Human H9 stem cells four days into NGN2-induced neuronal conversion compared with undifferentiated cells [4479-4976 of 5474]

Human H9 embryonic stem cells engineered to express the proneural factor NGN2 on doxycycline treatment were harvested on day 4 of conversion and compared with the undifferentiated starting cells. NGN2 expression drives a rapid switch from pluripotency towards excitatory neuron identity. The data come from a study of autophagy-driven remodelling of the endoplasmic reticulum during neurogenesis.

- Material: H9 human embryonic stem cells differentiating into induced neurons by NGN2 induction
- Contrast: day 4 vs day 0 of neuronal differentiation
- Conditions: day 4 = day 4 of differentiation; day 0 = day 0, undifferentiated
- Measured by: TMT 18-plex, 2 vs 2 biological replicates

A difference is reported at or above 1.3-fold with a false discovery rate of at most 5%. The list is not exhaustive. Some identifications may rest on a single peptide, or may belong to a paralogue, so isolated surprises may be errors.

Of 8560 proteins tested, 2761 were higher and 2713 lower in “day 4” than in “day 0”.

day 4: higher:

| Gene name | Fold change | Consistent replicates | q |
| --- | --- | --- | --- |
| MINPP1 | 1.5× | 2/2 | 0.001 |
| ZSCAN26 | 1.5× | 2/2 | 0.003 |
| GPR107 | 1.5× | 2/2 | 9e-06 |
| EXOC8 | 1.5× | 2/2 | 1e-05 |
| CTSA | 1.5× | 2/2 | 1e-05 |
| NEK1 | 1.5× | 2/2 | 9e-06 |
| CORO2A | 1.5× | 2/2 | 0.0002 |
| TPP1 | 1.5× | 2/2 | 4e-05 |
| ARL6 | 1.4× | 2/2 | 0.0002 |
| SCRN2 | 1.4× | 2/2 | 0.0002 |
| PDP1 | 1.4× | 2/2 | 1e-05 |
| ATF6B | 1.4× | 2/2 | 0.001 |
| ACAT1 | 1.4× | 2/2 | 7e-06 |
| MAN1A2 | 1.4× | 2/2 | 0.002 |
| LIN54 | 1.4× | 2/2 | 0.0007 |
| IMPA1 | 1.4× | 2/2 | 7e-06 |
| TMED7 | 1.4× | 2/2 | 0.001 |
| TGIF2 | 1.4× | 2/2 | 0.01 |
| MAN2C1 | 1.4× | 2/2 | 0.0001 |
| TMEM11 | 1.4× | 2/2 | 3e-05 |
| SH3PXD2A | 1.4× | 2/2 | 7e-06 |
| DIS3 | 1.4× | 2/2 | 2e-05 |
| WDR73 | 1.4× | 2/2 | 3e-05 |
| TINAGL1 | 1.4× | 2/2 | 0.005 |
| CALCOCO1 | 1.4× | 2/2 | 0.0004 |
| FLYWCH2 | 1.4× | 2/2 | 2e-05 |
| MBLAC2 | 1.4× | 2/2 | 0.0001 |
| KLC3 | 1.4× | 2/2 | 2e-05 |
| SLC25A13 | 1.4× | 2/2 | 7e-06 |
| FUNDC2 | 1.4× | 2/2 | 0.02 |
| DUSP3 | 1.4× | 2/2 | 7e-06 |
| SLC41A3 | 1.4× | 2/2 | 0.002 |
| SAMM50 | 1.4× | 2/2 | 1e-05 |
| PCMTD1 | 1.4× | 2/2 | 0.001 |
| TSC2 | 1.4× | 2/2 | 7e-06 |
| NDUFA6 | 1.4× | 2/2 | 0.0003 |
| CDH4 | 1.4× | 2/2 | 0.002 |
| VPS8 | 1.4× | 2/2 | 7e-06 |
| FMNL3 | 1.4× | 2/2 | 0.0002 |
| CASTOR1 | 1.4× | 2/2 | 0.002 |
| NDUFS8 | 1.4× | 2/2 | 2e-05 |
| HDAC1 | 1.4× | 2/2 | 0.0001 |
| GPD1 | 1.4× | 2/2 | 0.0005 |
| LACTB | 1.4× | 2/2 | 9e-06 |
| MARF1 | 1.4× | 2/2 | 1e-05 |
| HSD17B11 | 1.4× | 2/2 | 8e-06 |
| TECPR2 | 1.4× | 2/2 | 7e-05 |
| ACAA1 | 1.4× | 2/2 | 4e-05 |
| TMED1 | 1.4× | 2/2 | 0.0002 |
| MRPL46 | 1.4× | 2/2 | 0.02 |
| NDUFS2 | 1.4× | 2/2 | 1e-05 |
| COPZ1 | 1.4× | 2/2 | 6e-05 |
| ANKRD50 | 1.4× | 2/2 | 0.0003 |
| ERLIN2 | 1.4× | 2/2 | 8e-06 |
| LCMT2 | 1.4× | 2/2 | 2e-05 |
| TCF12 | 1.4× | 2/2 | 8e-06 |
| KLHL11 | 1.4× | 2/2 | 1e-05 |
| TBC1D23 | 1.4× | 2/2 | 3e-05 |
| HPF1 | 1.4× | 2/2 | 8e-06 |
| EPS15L1 | 1.4× | 2/2 | 3e-05 |
| PEF1 | 1.4× | 2/2 | 0.005 |
| KIAA1671 | 1.4× | 2/2 | 1e-05 |
| LCORL | 1.4× | 2/2 | 0.004 |
| PHYH | 1.4× | 2/2 | 0.0002 |
| AARS2 | 1.4× | 2/2 | 8e-06 |
| OTULIN | 1.4× | 2/2 | 9e-06 |
| BTG1 | 1.4× | 2/2 | 0.001 |
| VAC14 | 1.4× | 2/2 | 0.0002 |
| MANBA | 1.4× | 2/2 | 9e-06 |
| SUPT7L | 1.4× | 2/2 | 0.0003 |
| HEXIM1 | 1.4× | 2/2 | 7e-05 |
| IFNAR1 | 1.4× | 2/2 | 0.003 |
| STX18 | 1.4× | 2/2 | 5e-05 |
| SKIC3 | 1.4× | 2/2 | 9e-06 |
| PFKFB3 | 1.4× | 2/2 | 1e-05 |
| BBX | 1.4× | 2/2 | 7e-05 |
| FBXO41 | 1.4× | 2/2 | 0.0008 |
| HMG20A | 1.4× | 2/2 | 6e-05 |
| NDN | 1.4× | 2/2 | 0.003 |
| UBL5 | 1.4× | 2/2 | 0.004 |
| ACVR1B | 1.4× | 2/2 | 0.0002 |
| BORCS8 | 1.4× | 2/2 | 0.001 |
| ANXA4 | 1.4× | 2/2 | 9e-06 |
| TRNAU1AP | 1.4× | 2/2 | 2e-05 |
| GPR89B | 1.4× | 2/2 | 8e-05 |
| TMEM185B | 1.4× | 2/2 | 0.007 |
| TACO1 | 1.4× | 2/2 | 3e-05 |
| NFKBIL1 | 1.4× | 2/2 | 7e-05 |
| RBM15B | 1.4× | 2/2 | 4e-05 |
| ATP6V1E1 | 1.4× | 2/2 | 5e-05 |
| RCOR2 | 1.4× | 2/2 | 0.0001 |
| AP4E1 | 1.4× | 2/2 | 4e-05 |
| MTG1 | 1.4× | 2/2 | 2e-05 |
| RAD23B | 1.4× | 2/2 | 9e-06 |
| ZFYVE19 | 1.4× | 2/2 | 0.0002 |
| N4BP2L2 | 1.4× | 2/2 | 0.04 |
| MINDY3 | 1.4× | 2/2 | 6e-05 |
| PLCG1 | 1.4× | 2/2 | 1e-05 |
| TERF2 | 1.4× | 2/2 | 0.0009 |
| NRDE2 | 1.4× | 2/2 | 0.0002 |
| SIMC1 | 1.4× | 2/2 | 4e-05 |
| PHLDB2 | 1.4× | 2/2 | 1e-05 |
| DCTN5 | 1.4× | 2/2 | 0.003 |
| SMCHD1 | 1.4× | 2/2 | 1e-05 |
| SPATA33 | 1.4× | 2/2 | 0.004 |
| WDR91 | 1.4× | 2/2 | 7e-05 |
| LGMN | 1.4× | 2/2 | 4e-05 |
| CDK5 | 1.4× | 2/2 | 3e-05 |
| ZBTB10 | 1.4× | 2/2 | 2e-05 |
| CACHD1 | 1.4× | 2/2 | 1e-05 |
| FBH1 | 1.4× | 2/2 | 0.0003 |
| SLC23A2 | 1.4× | 2/2 | 0.0004 |
| ARMC5 | 1.4× | 2/2 | 0.001 |
| FAM107B | 1.4× | 2/2 | 0.007 |
| THSD7B | 1.4× | 2/2 | 0.02 |
| PRMT9 | 1.4× | 2/2 | 1e-05 |
| BAP1 | 1.4× | 2/2 | 4e-05 |
| SLC35B2 | 1.4× | 2/2 | 7e-05 |
| TXNDC11 | 1.4× | 2/2 | 0.0001 |
| USP20 | 1.4× | 2/2 | 0.006 |
| PLXNB2 | 1.4× | 2/2 | 3e-05 |
| PABIR1 | 1.4× | 2/2 | 0.0002 |
| SURF1 | 1.4× | 2/2 | 4e-05 |
| DTD2 | 1.4× | 2/2 | 3e-05 |
| IDH3G | 1.4× | 2/2 | 0.0003 |
| WASHC5 | 1.4× | 2/2 | 1e-05 |
| CEP120 | 1.4× | 2/2 | 1e-05 |
| CDS2 | 1.4× | 2/2 | 7e-05 |
| MAP3K2 | 1.4× | 2/2 | 0.01 |
| GLS | 1.4× | 2/2 | 3e-05 |
| MYO1D | 1.4× | 2/2 | 1e-05 |
| GLB1 | 1.4× | 2/2 | 1e-05 |
| ZRANB2 | 1.4× | 2/2 | 0.0001 |
| ADAM10 | 1.4× | 2/2 | 0.0004 |
| GMEB2 | 1.4× | 2/2 | 1e-05 |
| MAGOHB | 1.4× | 2/2 | 0.0008 |
| GOLGA3 | 1.4× | 2/2 | 1e-05 |
| ADAP1 | 1.4× | 2/2 | 0.001 |
| PFN2 | 1.4× | 2/2 | 8e-05 |
| ZFP64 | 1.4× | 2/2 | 0.007 |
| FBXL3 | 1.4× | 2/2 | 0.0001 |
| PFKM | 1.4× | 2/2 | 1e-05 |
| IPP | 1.4× | 2/2 | 0.0002 |
| STRN3 | 1.4× | 2/2 | 1e-05 |
| ARF5 | 1.4× | 2/2 | 5e-05 |
| GSTT2 | 1.4× | 2/2 | 0.0008 |
| JAGN1 | 1.4× | 2/2 | 0.0004 |
| HNRNPUL1 | 1.4× | 2/2 | 3e-05 |
| PPP1R7 | 1.4× | 2/2 | 1e-05 |
| PDCD5 | 1.4× | 2/2 | 0.0004 |
| VTI1B | 1.4× | 2/2 | 2e-05 |
| APH1B | 1.4× | 2/2 | 0.01 |
| FH | 1.4× | 2/2 | 1e-05 |
| HYKK | 1.4× | 2/2 | 0.005 |
| HNRNPLL | 1.4× | 2/2 | 2e-05 |
| WASHC2A | 1.4× | 2/2 | 1e-05 |
| CPNE8 | 1.4× | 2/2 | 0.001 |
| WDR41 | 1.4× | 2/2 | 3e-05 |
| RAB23 | 1.4× | 2/2 | 1e-05 |
| ARFGEF2 | 1.4× | 2/2 | 1e-05 |
| LAMTOR3 | 1.4× | 2/2 | 1e-05 |
| PHETA1 | 1.4× | 2/2 | 0.002 |
| SNX14 | 1.4× | 2/2 | 1e-05 |
| VPS33B | 1.4× | 2/2 | 1e-05 |
| NCKAP1 | 1.4× | 2/2 | 1e-05 |
| DLG1 | 1.4× | 2/2 | 1e-05 |
| CLDN23 | 1.4× | 2/2 | 0.007 |
| CDKN2AIP | 1.4× | 2/2 | 5e-05 |
| PPM1F | 1.4× | 2/2 | 7e-05 |
| LONRF2 | 1.4× | 2/2 | 0.0007 |
| DPP7 | 1.4× | 2/2 | 0.04 |
| INTS15 | 1.4× | 2/2 | 1e-05 |
| SPATA20 | 1.4× | 2/2 | 5e-05 |
| ERN1 | 1.4× | 2/2 | 0.02 |
| MARCKSL1 | 1.4× | 2/2 | 0.0004 |
| GALT | 1.4× | 2/2 | 3e-05 |
| NUBP1 | 1.4× | 2/2 | 1e-05 |
| GRAMD4 | 1.4× | 2/2 | 3e-05 |
| POGLUT3 | 1.4× | 2/2 | 1e-05 |
| HMGN5 | 1.4× | 2/2 | 1e-05 |
| AGO1 | 1.4× | 2/2 | 2e-05 |
| XPO6 | 1.4× | 2/2 | 2e-05 |
| NAPEPLD | 1.4× | 2/2 | 0.0007 |
| ECHS1 | 1.4× | 2/2 | 1e-05 |
| RIMOC1 | 1.4× | 2/2 | 0.0006 |
| TMEM132A | 1.4× | 2/2 | 4e-05 |
| GYG1 | 1.4× | 2/2 | 0.0003 |
| SLC30A9 | 1.4× | 2/2 | 4e-05 |
| CYB5B | 1.4× | 2/2 | 0.002 |
| SURF4 | 1.4× | 2/2 | 0.0003 |
| GK | 1.4× | 2/2 | 1e-05 |
| BCHE | 1.4× | 2/2 | 0.0003 |
| MAST3 | 1.4× | 2/2 | 0.0008 |
| OARD1 | 1.4× | 2/2 | 2e-05 |
| PIGQ | 1.4× | 2/2 | 0.001 |
| MVK | 1.4× | 2/2 | 3e-05 |
| TMEM9B | 1.4× | 2/2 | 0.002 |
| GABPA | 1.4× | 2/2 | 0.0001 |
| RNF146 | 1.4× | 2/2 | 0.001 |
| PCDHB10 | 1.4× | 2/2 | 0.0003 |
| ZMIZ2 | 1.4× | 2/2 | 2e-05 |
| MTMR6 | 1.4× | 2/2 | 3e-05 |
| ARL10 | 1.4× | 2/2 | 0.0006 |
| DTWD1 | 1.4× | 2/2 | 0.007 |
| LXN | 1.4× | 2/2 | 1e-05 |
| JPT2 | 1.4× | 2/2 | 2e-05 |
| MFF | 1.4× | 2/2 | 4e-05 |
| ADD2 | 1.4× | 2/2 | 2e-05 |
| FAM200A | 1.4× | 2/2 | 0.009 |
| USE1 | 1.4× | 2/2 | 0.0001 |
| THAP9 | 1.4× | 2/2 | 0.0001 |
| SMIM12 | 1.4× | 2/2 | 0.001 |
| IDI1 | 1.4× | 2/2 | 3e-05 |
| CHD9 | 1.4× | 2/2 | 7e-05 |
| MED7 | 1.4× | 2/2 | 0.002 |
| FAM177A1 | 1.4× | 2/2 | 0.0002 |
| PPP1R21 | 1.4× | 2/2 | 2e-05 |
| FGD3 | 1.4× | 2/2 | 0.002 |
| GNB1L | 1.4× | 2/2 | 0.006 |
| FLYWCH1 | 1.4× | 2/2 | 0.004 |
| DICER1 | 1.4× | 2/2 | 2e-05 |
| ZCCHC14 | 1.4× | 2/2 | 0.0008 |
| WDR7 | 1.4× | 2/2 | 0.0002 |
| ELP1 | 1.4× | 2/2 | 2e-05 |
| PKN2 | 1.4× | 2/2 | 2e-05 |
| CCNE1 | 1.4× | 2/2 | 0.01 |
| MTMR9 | 1.4× | 2/2 | 5e-05 |
| TEAD3 | 1.4× | 2/2 | 0.005 |
| MAPK12 | 1.4× | 2/2 | 0.005 |
| CYLD | 1.4× | 2/2 | 0.0004 |
| HSF1 | 1.4× | 2/2 | 8e-05 |
| TARS3 | 1.4× | 2/2 | 2e-05 |
| TMEM70 | 1.4× | 2/2 | 3e-05 |
| CPD | 1.4× | 2/2 | 2e-05 |
| ZRSR2 | 1.4× | 2/2 | 0.0009 |
| ATP6V0D1 | 1.4× | 2/2 | 2e-05 |
| ACSF3 | 1.4× | 2/2 | 0.004 |
| SEL1L | 1.4× | 2/2 | 3e-05 |
| TMEM35A | 1.4× | 2/2 | 0.05 |
| PPP4R3B | 1.4× | 2/2 | 9e-05 |
| ABCB6 | 1.4× | 2/2 | 2e-05 |
| VAPB | 1.4× | 2/2 | 2e-05 |
| DDRGK1 | 1.4× | 2/2 | 7e-05 |
| REEP3 | 1.4× | 2/2 | 2e-05 |
| C6orf89 | 1.4× | 2/2 | 0.001 |
| NDST2 | 1.4× | 2/2 | 0.02 |
| NDUFV1 | 1.4× | 2/2 | 3e-05 |
| STAMBP | 1.4× | 2/2 | 2e-05 |
| TEAD2 | 1.4× | 2/2 | 0.0005 |

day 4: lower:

| Gene name | Fold change | Consistent replicates | q |
| --- | --- | --- | --- |
| XPO5 | 1.4× | 2/2 | 8e-06 |
| EIF2B4 | 1.4× | 2/2 | 2e-05 |
| THRAP3 | 1.4× | 2/2 | 1e-05 |
| CENPS | 1.4× | 2/2 | 0.004 |
| PATZ1 | 1.4× | 2/2 | 1e-05 |
| STAT6 | 1.4× | 2/2 | 4e-05 |
| TOP3A | 1.4× | 2/2 | 2e-05 |
| TRPC4AP | 1.4× | 2/2 | 5e-05 |
| MMACHC | 1.4× | 2/2 | 0.0007 |
| ACBD6 | 1.4× | 2/2 | 0.0002 |
| SLC12A7 | 1.4× | 2/2 | 9e-06 |
| EDC3 | 1.4× | 2/2 | 3e-05 |
| ANKRD17 | 1.4× | 2/2 | 2e-05 |
| GCLC | 1.4× | 2/2 | 2e-05 |
| GRK3 | 1.4× | 2/2 | 4e-05 |
| PGP | 1.4× | 2/2 | 2e-05 |
| FRMD8 | 1.4× | 2/2 | 3e-05 |
| SAR1A | 1.4× | 2/2 | 0.0008 |
| DHX35 | 1.4× | 2/2 | 0.0002 |
| GNL1 | 1.4× | 2/2 | 9e-06 |
| MYH9 | 1.4× | 2/2 | 2e-05 |
| EIF2A | 1.4× | 2/2 | 9e-06 |
| KIFBP | 1.4× | 2/2 | 9e-06 |
| PIBF1 | 1.4× | 2/2 | 6e-05 |
| ADPRH | 1.4× | 2/2 | 3e-05 |
| RER1 | 1.4× | 2/2 | 0.0001 |
| GOLGA2 | 1.4× | 2/2 | 2e-05 |
| APEH | 1.4× | 2/2 | 2e-05 |
| INTS6L | 1.4× | 2/2 | 0.0001 |
| MYO1C | 1.4× | 2/2 | 1e-05 |
| RPL37A | 1.4× | 2/2 | 0.0006 |
| SLTM | 1.4× | 2/2 | 1e-05 |
| CWC22 | 1.4× | 2/2 | 3e-05 |
| TYW1 | 1.4× | 2/2 | 1e-05 |
| YARS2 | 1.4× | 2/2 | 1e-05 |
| RBFA | 1.4× | 2/2 | 0.0004 |
| DDX31 | 1.4× | 2/2 | 1e-05 |
| ANXA11 | 1.4× | 2/2 | 7e-05 |
| RPS6KA1 | 1.4× | 2/2 | 1e-05 |
| SYAP1 | 1.4× | 2/2 | 1e-05 |
| RPS6KC1 | 1.4× | 2/2 | 7e-05 |
| TPRN | 1.4× | 2/2 | 0.002 |
| PNPLA6 | 1.4× | 2/2 | 3e-05 |
| KLHDC2 | 1.4× | 2/2 | 0.006 |
| SREK1 | 1.4× | 2/2 | 0.009 |
| BOD1L1 | 1.4× | 2/2 | 1e-05 |
| PELP1 | 1.4× | 2/2 | 4e-05 |
| RNF34 | 1.4× | 2/2 | 0.001 |
| RPS26P11 | 1.4× | 2/2 | 5e-05 |
| ASB6 | 1.4× | 2/2 | 1e-05 |
| CCT6A | 1.4× | 2/2 | 1e-05 |
| NMD3 | 1.4× | 2/2 | 1e-05 |
| MLH3 | 1.4× | 2/2 | 0.01 |
| DMD | 1.4× | 2/2 | 0.0003 |
| RFC3 | 1.4× | 2/2 | 1e-05 |
| SNAPC3 | 1.4× | 2/2 | 5e-05 |
| ADH5 | 1.4× | 2/2 | 1e-05 |
| SLC25A17 | 1.4× | 2/2 | 5e-05 |
| EPHA7 | 1.4× | 2/2 | 0.01 |
| ZNF292 | 1.4× | 2/2 | 5e-05 |
| LRRCC1 | 1.4× | 2/2 | 0.002 |
| LRRFIP1 | 1.4× | 2/2 | 1e-05 |
| GTF2H1 | 1.4× | 2/2 | 6e-05 |
| EIF3E | 1.4× | 2/2 | 1e-05 |
| LYSMD2 | 1.4× | 2/2 | 0.0002 |
| LRBA | 1.4× | 2/2 | 1e-05 |
| MAIP1 | 1.4× | 2/2 | 0.0002 |
| AGTPBP1 | 1.4× | 2/2 | 2e-05 |
| LRRN2 | 1.4× | 2/2 | 0.002 |
| RAB3GAP2 | 1.4× | 2/2 | 1e-05 |
| PDCD10 | 1.4× | 2/2 | 2e-05 |
| PRIM2 | 1.4× | 2/2 | 2e-05 |
| RUVBL2 | 1.4× | 2/2 | 3e-05 |
| PNMA6A | 1.4× | 2/2 | 0.01 |
| TNFRSF21 | 1.4× | 2/2 | 0.003 |
| EIF3D | 1.4× | 2/2 | 1e-05 |
| SETX | 1.4× | 2/2 | 1e-05 |
| GARS1 | 1.4× | 2/2 | 1e-05 |
| PRPF6 | 1.4× | 2/2 | 1e-05 |
| GDPD1 | 1.4× | 2/2 | 2e-05 |
| USP10 | 1.4× | 2/2 | 1e-05 |
| ARFGAP1 | 1.4× | 2/2 | 1e-05 |
| TRIP13 | 1.4× | 2/2 | 1e-05 |
| RAB3GAP1 | 1.4× | 2/2 | 1e-05 |
| TBL1X | 1.4× | 2/2 | 3e-05 |
| TOR1B | 1.4× | 2/2 | 0.003 |
| RSU1 | 1.4× | 2/2 | 1e-05 |
| USP1 | 1.4× | 2/2 | 1e-05 |
| RIC8A | 1.4× | 2/2 | 1e-05 |
| ABCB8 | 1.4× | 2/2 | 4e-05 |
| CCT7 | 1.4× | 2/2 | 8e-05 |
| RNF41 | 1.4× | 2/2 | 0.0004 |
| DHX36 | 1.4× | 2/2 | 1e-05 |
| PRKCA | 1.4× | 2/2 | 0.0007 |
| GSPT2 | 1.4× | 2/2 | 1e-05 |
| EMSY | 1.4× | 2/2 | 1e-05 |
| HMOX2 | 1.4× | 2/2 | 1e-05 |
| ARFIP2 | 1.4× | 2/2 | 1e-05 |
| MAD2L1 | 1.4× | 2/2 | 0.0002 |
| CRY1 | 1.4× | 2/2 | 0.003 |
| BZW1 | 1.4× | 2/2 | 4e-05 |
| BRD9 | 1.4× | 2/2 | 0.002 |
| PNPLA2 | 1.4× | 2/2 | 0.002 |
| SPRED2 | 1.4× | 2/2 | 0.004 |
| HMCN1 | 1.4× | 2/2 | 0.008 |
| TMTC1 | 1.4× | 2/2 | 0.03 |
| ZNF691 | 1.4× | 2/2 | 0.007 |
| MANF | 1.4× | 2/2 | 0.003 |
| SYN1 | 1.4× | 2/2 | 1e-05 |
| ABCE1 | 1.4× | 2/2 | 1e-05 |
| DDX46 | 1.4× | 2/2 | 1e-05 |
| AHCYL2 | 1.4× | 2/2 | 6e-05 |
| TBC1D1 | 1.4× | 2/2 | 1e-05 |
| TXNDC12 | 1.4× | 2/2 | 1e-05 |
| ERGIC3 | 1.4× | 2/2 | 2e-05 |
| FBXL19 | 1.4× | 2/2 | 0.0002 |
| METTL15 | 1.4× | 2/2 | 7e-05 |
| TDP2 | 1.4× | 2/2 | 0.0002 |
| MRPS27 | 1.4× | 2/2 | 1e-05 |
| TRAF2 | 1.4× | 2/2 | 2e-05 |
| UBXN4 | 1.4× | 2/2 | 3e-05 |
| RSRC2 | 1.4× | 2/2 | 0.002 |
| ZBTB9 | 1.4× | 2/2 | 0.002 |
| USP24 | 1.4× | 2/2 | 1e-05 |
| HMCES | 1.4× | 2/2 | 1e-05 |
| ACIN1 | 1.4× | 2/2 | 1e-05 |
| CARD10 | 1.4× | 2/2 | 0.003 |
| ELOVL6 | 1.4× | 2/2 | 0.03 |
| FNBP1L | 1.4× | 2/2 | 1e-05 |
| ARPC5L | 1.4× | 2/2 | 6e-05 |
| WDR25 | 1.4× | 2/2 | 0.0004 |
| POLE | 1.4× | 2/2 | 1e-05 |
| IGBP1 | 1.4× | 2/2 | 2e-05 |
| PGAM5 | 1.4× | 2/2 | 1e-05 |
| CSNK1E | 1.4× | 2/2 | 7e-05 |
| TRMU | 1.4× | 2/2 | 1e-05 |
| TAX1BP3 | 1.4× | 2/2 | 8e-05 |
| ITGB3BP | 1.4× | 2/2 | 0.001 |
| NSUN5 | 1.4× | 2/2 | 2e-05 |
| DIS3L | 1.4× | 2/2 | 0.0001 |
| EEF1B2 | 1.4× | 2/2 | 1e-05 |
| LIMK2 | 1.4× | 2/2 | 0.0002 |
| TPRG1L | 1.4× | 2/2 | 0.002 |
| EXOSC4 | 1.4× | 2/2 | 1e-05 |
| ZNF253 | 1.4× | 2/2 | 0.002 |
| NT5DC1 | 1.4× | 2/2 | 1e-05 |
| CABIN1 | 1.4× | 2/2 | 7e-05 |
| SORBS3 | 1.4× | 2/2 | 0.0002 |
| CDCA8 | 1.4× | 2/2 | 0.007 |
| NAA20 | 1.4× | 2/2 | 3e-05 |
| AGO3 | 1.4× | 2/2 | 2e-05 |
| EXTL2 | 1.4× | 2/2 | 0.0003 |
| NUP58 | 1.4× | 2/2 | 2e-05 |
| ATP13A1 | 1.4× | 2/2 | 5e-05 |
| DAZAP1 | 1.4× | 2/2 | 4e-05 |
| VRK3 | 1.4× | 2/2 | 0.0001 |
| NUP50 | 1.4× | 2/2 | 4e-05 |
| MTERF3 | 1.4× | 2/2 | 0.0001 |
| MYD88 | 1.4× | 2/2 | 4e-05 |
| SASH1 | 1.4× | 2/2 | 2e-05 |
| NCAPG | 1.4× | 2/2 | 2e-05 |
| PRRC1 | 1.4× | 2/2 | 2e-05 |
| PRRC2A | 1.4× | 2/2 | 2e-05 |
| MCM6 | 1.4× | 2/2 | 2e-05 |
| GHDC | 1.4× | 2/2 | 0.0001 |
| RBM27 | 1.4× | 2/2 | 2e-05 |
| DOT1L | 1.4× | 2/2 | 0.0003 |
| SORD | 1.4× | 2/2 | 2e-05 |
| ATXN7L1 | 1.4× | 2/2 | 0.002 |
| RRM1 | 1.4× | 2/2 | 3e-05 |
| ARL14EP | 1.4× | 2/2 | 7e-05 |
| MEMO1 | 1.4× | 2/2 | 2e-05 |
| SPON2 | 1.4× | 2/2 | 0.03 |
| CRTAP | 1.4× | 2/2 | 0.0001 |
| MRPL41 | 1.4× | 2/2 | 3e-05 |
| DHX57 | 1.4× | 2/2 | 2e-05 |
| H1-5 | 1.4× | 2/2 | 0.0004 |
| CNOT2 | 1.4× | 2/2 | 2e-05 |
| YY1 | 1.4× | 2/2 | 5e-05 |
| PRKCI | 1.4× | 2/2 | 3e-05 |
| SGCE | 1.4× | 2/2 | 0.0003 |
| RPP25L | 1.4× | 2/2 | 3e-05 |
| EPHB1 | 1.4× | 2/2 | 0.003 |
| IGFBP2 | 1.4× | 2/2 | 4e-05 |
| CHRAC1 | 1.4× | 2/2 | 5e-05 |
| FOXN3 | 1.4× | 2/2 | 0.0008 |
| CLK2 | 1.4× | 2/2 | 2e-05 |
| CKAP2L | 1.4× | 2/2 | 0.0004 |
| DNAJC16 | 1.4× | 2/2 | 0.0002 |
| TBC1D25 | 1.4× | 2/2 | 0.007 |
| MRFAP1 | 1.4× | 2/2 | 0.0001 |
| C6orf47 | 1.4× | 2/2 | 0.007 |
| PTK2B | 1.4× | 2/2 | 0.004 |
| NRXN1 | 1.4× | 2/2 | 0.0003 |
| SASS6 | 1.4× | 2/2 | 6e-05 |
| SND1 | 1.4× | 2/2 | 0.0001 |
| CHMP7 | 1.4× | 2/2 | 2e-05 |
| YAP1 | 1.4× | 2/2 | 4e-05 |
| ZNF444 | 1.4× | 2/2 | 0.05 |
| FOXO4 | 1.4× | 2/2 | 0.004 |
| AKAP17A | 1.4× | 2/2 | 0.0003 |
| DHX29 | 1.4× | 2/2 | 2e-05 |
| MTCL1 | 1.4× | 2/2 | 3e-05 |
| GPX4 | 1.4× | 2/2 | 2e-05 |
| CCDC152 | 1.4× | 2/2 | 3e-05 |
| ATP5MF-PTCD1 | 1.4× | 2/2 | 2e-05 |
| MLLT10 | 1.4× | 2/2 | 0.004 |
| SRI | 1.4× | 2/2 | 4e-05 |
| CAPN1 | 1.4× | 2/2 | 0.0001 |
| CARNMT1 | 1.4× | 2/2 | 9e-05 |
| TJAP1 | 1.4× | 2/2 | 0.0001 |
| POLR2D | 1.4× | 2/2 | 0.0002 |
| TIMM23 | 1.4× | 2/2 | 3e-05 |
| FGD1 | 1.4× | 2/2 | 4e-05 |
| CCDC124 | 1.4× | 2/2 | 2e-05 |
| SNX27 | 1.4× | 2/2 | 3e-05 |
| TUBA8 | 1.4× | 2/2 | 0.002 |
| SMNDC1 | 1.4× | 2/2 | 2e-05 |
| GTPBP1 | 1.4× | 2/2 | 2e-05 |
| CNNM3 | 1.4× | 2/2 | 0.0008 |
| ENO2 | 1.4× | 2/2 | 0.0001 |
| HASPIN | 1.4× | 2/2 | 0.002 |
| AXIN1 | 1.4× | 2/2 | 0.0003 |
| UTRN | 1.4× | 2/2 | 2e-05 |
| MFAP1 | 1.4× | 2/2 | 0.01 |
| B4GAT1 | 1.4× | 2/2 | 4e-05 |
| NOL8 | 1.4× | 2/2 | 9e-05 |
| GRPEL1 | 1.4× | 2/2 | 4e-05 |
| TAF2 | 1.4× | 2/2 | 2e-05 |
| HNRNPM | 1.4× | 2/2 | 2e-05 |
| AGPAT5 | 1.4× | 2/2 | 0.005 |
| CLPX | 1.4× | 2/2 | 2e-05 |
| RFC2 | 1.4× | 2/2 | 5e-05 |
| KIF3C | 1.4× | 2/2 | 2e-05 |
| CNTRL | 1.4× | 2/2 | 0.0003 |
| COL6A3 | 1.4× | 2/2 | 0.03 |
| SNRPA1 | 1.4× | 2/2 | 2e-05 |
| CDC26 | 1.4× | 2/2 | 8e-05 |
| N4BP2L1 | 1.4× | 2/2 | 0.04 |
| BICRA | 1.4× | 2/2 | 0.0003 |
| NPRL2 | 1.4× | 2/2 | 0.01 |
| SLC25A6 | 1.4× | 2/2 | 2e-05 |
| KATNA1 | 1.4× | 2/2 | 2e-05 |
| CANX | 1.4× | 2/2 | 9e-05 |
| PSMB3 | 1.4× | 2/2 | 2e-05 |
| THOP1 | 1.4× | 2/2 | 2e-05 |
| NCOR2 | 1.4× | 2/2 | 3e-05 |
| TMEM183BP | 1.4× | 2/2 | 0.0002 |
| PCLAF | 1.4× | 2/2 | 0.003 |